RPL12 – Large ribosomal subunit protein uL11 in Equus caballus

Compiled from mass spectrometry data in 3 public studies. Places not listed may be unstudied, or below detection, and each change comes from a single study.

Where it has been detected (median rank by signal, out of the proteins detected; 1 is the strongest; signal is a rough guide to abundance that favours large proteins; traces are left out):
articular cartilage: rank 300 of 3000 (1 study)
superficial digital flexor tendon: rank 400 of 4600 (1 study)
common digital extensor tendon: rank 420 of 3800 (1 study)
deep digital flexor tendon: rank 450 of 3900 (1 study)
dental pulp: rank 270 of 880 (1 study)